Lipids in the caecum of germ-free C57BL/6 mice

Caecal samples from germ-free C57BL/6 mice, which carry no gut microbes, were extracted with isopropanol and profiled by reversed-phase LC-MS in positive ion mode. They serve as the uncolonized baseline for experiments in which mice were given the gut commensal Bacteroides thetaiotaomicron.

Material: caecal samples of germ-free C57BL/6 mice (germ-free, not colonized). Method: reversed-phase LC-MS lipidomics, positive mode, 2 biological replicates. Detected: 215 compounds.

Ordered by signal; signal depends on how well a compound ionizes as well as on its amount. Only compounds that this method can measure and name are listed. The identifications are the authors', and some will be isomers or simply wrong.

rank	metabolite
1	PC 34:2
2	PC 34:1
3	PC 36:2
4	PE P-42:2
5	PC 36:1
6	DG 36:4
7	LPC 18:0
8	PC 36:3
9	PC 38:4
10	TG 54:6
11	DG 36:3
12	TG 54:5
13	TG 52:4
14	PC 32:0
15	SM 34:0;O2
16	LPC 16:0
17	TG 52:3
18	TG 54:4
19	DG 34:2
20	CE 20:2
21	DG 36:2
22	PC 36:4
23	TG 52:2
24	TG 54:3
25	CE 18:2
26	CE 22:3
27	Cholest-4-en-3-one
28	TG 50:2
29	PE 36:2
30	PE P-42:3
31	TG 50:1
32	PC P-34:1
33	DG 34:1
34	PE 36:1
35	TG 54:7
36	CE 20:3
37	Cer 18:1;O2/16:0
38	CE 19:2
39	PE 38:4
40	MG 18:1
41	Cholesterol
42	PC 34:0
43	TG 52:5
44	PC 35:2
45	LPC 17:0
46	PC 35:1
47	CE 18:1
48	SM 18:1;O2/19:2
49	CE 19:1
50	CE 20:1
51	PC 30:0
52	DG 36:1
53	TG 50:3
54	TG 54:2
55	LPC 18:1
56	SM 42:1;O2
57	PC 33:1
58	TG 48:1
59	TG 52:1
60	SM 18:1;O2/15:0
61	DG 34:3
62	SM 18:1;O2/14:0
63	TG 48:0
64	MG 18:0
65	MG 16:0
66	PE 34:1
67	TG 48:2
68	PE P-29:0
69	DG 38:6
70	PE 36:3
71	SM 42:0;O2
72	DG 32:0
73	PC 38:2
74	CE 18:3
75	PC P-36:1
76	PC 32:2
77	TG 50:0
78	Cer 18:1;O2/24:1
79	DG 38:3
80	DG 36:0
81	TG 58:10
82	CE 18:0
83	DG 32:1
84	TG 46:1
85	PE 38:3
86	TG 46:0
87	DG 40:6
88	DG 38:5
89	TG 50:4
90	LPC 22:6
91	PC 31:0
92	DG 34:0
93	TG 56:5
94	TG 56:4
95	PE 33:1
96	PE 35:2
97	SM 18:1;O2/22:0
98	PC 29:0
99	DG 32:2
100	Cer 18:1;O2/16:1
101	PE 39:1
102	Cer 18:1;O2/24:0
103	TG 49:1
104	TG 47:1
105	CE 16:0
106	LPE 16:0
107	TG 47:0
108	PC 40:1
109	TG 51:2
110	SM 36:0;O2
111	TG 52:6
112	TG 56:3
113	Cer 18:1;O2/18:0
114	Cer 18:1;O2/15:0
115	SM 18:1;O2/24:2
116	PC 31:1
117	TG 48:3
118	PC P-34:0
119	LPE 18:0
120	TG 46:2
121	CE 16:1
122	PC 38:1
123	DG 30:0
124	TG 54:1
125	DG 38:2
126	TG 44:0
127	CE 22:1
128	TG 51:3
129	TG 45:0
130	TG 47:2
131	Sphingosine
132	TG 49:0
133	PC 37:3
134	TG 51:1
135	Cer 18:1;O2/18:1
136	PC 36:0
137	Cer 18:1;O2/22:0
138	Cer 18:1;O2/14:0
139	DG 35:2
140	TG 44:1
141	TG 53:4
142	TG 52:0
143	TG 53:2
144	TG 45:1
145	SM 18:1;O2/20:0
146	TG 54:9
147	CE 17:0
148	PC 28:0
149	PE 35:1
150	TG 56:2
151	Cer 18:1;O2/23:0
152	DG 38:1
153	PE 42:1
154	DG 40:2
155	DG 38:4
156	TG 53:3
157	Cer 18:1;O2/24:2
158	PC 30:1
159	TG 54:0
160	MG 22:0
161	TG 49:3
162	TG 42:0
163	PE 38:2
164	SM with a 20:4 acyl chain
165	TG 51:5
166	Cer 18:1;O2/20:0
167	DG 30:2
168	MG 14:0
169	PE 38:1
170	DG 33:1
171	DG 32:3
172	SM 18:1;O2/22:1
173	TG 58:4
174	TG 53:5
175	LPC 15:0
176	LPC 14:0
177	TG 43:0
178	MG 16:1
179	CE 17:1
180	DG 35:1
181	MG 15:0
182	TG 58:3
183	Cer 18:1;O2/22:2
184	MG 17:0
185	TG 58:2
186	TG 55:3
187	PE 37:1
188	TG 51:0
189	LPE P-16:0
190	TG 55:4
191	DG 40:1
192	TG 46:3
193	LPE 17:0
194	LPE 18:1
195	Cer 18:1;O2/17:0
196	TG 53:1
197	TG 45:2
198	Cer 18:1;O2/22:1
199	LPE 20:4
200	DG 37:2
201	Cer 18:1;O2/20:2
202	LPE 22:6
203	PE 37:2
204	TG 55:2
205	PE P-34:1
206	TG 48:4
207	DG 35:3
208	Cer 18:1;O2/23:1
209	DG 33:2
210	PE P-42:5
211	DG 39:0
212	MG 22:1
213	Cer 18:1;O2/21:0
214	DG 37:1
215	MG 20:5

Phosphatidylcholines lead the list, especially PC 34:2, PC 34:1 and PC 36:2, followed by diacylglycerols, triacylglycerols and cholesteryl esters. Caecal samples contain diet-derived and host-shed material as well as tissue, so the mix reflects gut contents as much as the caecal wall. Many species are annotated only at sum-composition level.